faua – 40S ribosomal protein S30 in Danio rerio

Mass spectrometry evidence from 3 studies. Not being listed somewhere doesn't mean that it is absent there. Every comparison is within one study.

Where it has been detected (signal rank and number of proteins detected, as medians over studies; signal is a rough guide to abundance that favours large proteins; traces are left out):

• larval trunk; no. 1400 of 5700 (1 study)
• embryo; no. 1900 of 3800 (1 study)

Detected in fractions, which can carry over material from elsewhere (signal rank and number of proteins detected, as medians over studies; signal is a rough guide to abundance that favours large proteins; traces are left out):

• lens, cortex; no. 260 of 1600 (1 study)

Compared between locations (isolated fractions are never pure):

• lens nucleus vs lens cortex [lens of adult wild-type AB zebrafish]: 2.1x lower (n=3)